UvrABC system protein B (uvrB) in Streptomyces coelicolor

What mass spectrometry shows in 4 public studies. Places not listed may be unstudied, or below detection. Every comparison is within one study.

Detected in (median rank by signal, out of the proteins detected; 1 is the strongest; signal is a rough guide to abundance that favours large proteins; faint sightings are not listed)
cultured cells [no. 810 of 1900 (4 studies, 450 to 1100)]

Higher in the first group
strain 2H1A vs wild type — Streptomyces coelicolor colonies grown on SFM agar — 2.2x (n=3)
strain 2H1I vs wild type — Streptomyces coelicolor colonies grown on SFM agar — 1.7x (n=3)
strain 8H1B vs wild type — Streptomyces coelicolor colonies grown on SFM agar — 2.1x (n=3)
strain 9H1A vs wild type — Streptomyces coelicolor colonies grown on SFM agar — 1.7x (n=3)
strain 9H1B vs wild type — Streptomyces coelicolor colonies grown on SFM agar — 2.3x (n=3)
atrA overexpression vs empty vector, both in scbA deletion strain, 27 h — Streptomyces coelicolor A3(2) scbA deletion strains grown on solid 79NG medium — 2x (n=3)